**TG 12:0_16:0_18:1**

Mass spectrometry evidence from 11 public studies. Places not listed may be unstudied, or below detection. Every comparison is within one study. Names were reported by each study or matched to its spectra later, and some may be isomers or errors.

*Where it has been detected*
blood plasma (Homo sapiens); 2 studies
right ventricle (Ovis aries); 2 studies
whole body (Haemonchus contortus); 1 study
blood (Homo sapiens); 1 study
white adipose tissue (Homo sapiens); 1 study
kidney (Mus musculus); 1 study
skeletal muscle (Mus musculus); 1 study
small intestine (Mus musculus); 1 study
retina (Mus musculus); 1 study
blood plasma (Mus musculus); 1 study
bone marrow myeloid cells (Mus musculus); 1 study

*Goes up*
newborn (day of birth) vs near-term fetus (gestational day 142) [right ventricle heart tissue of near-term fetal and newborn sheep]: 2.8x (n=7)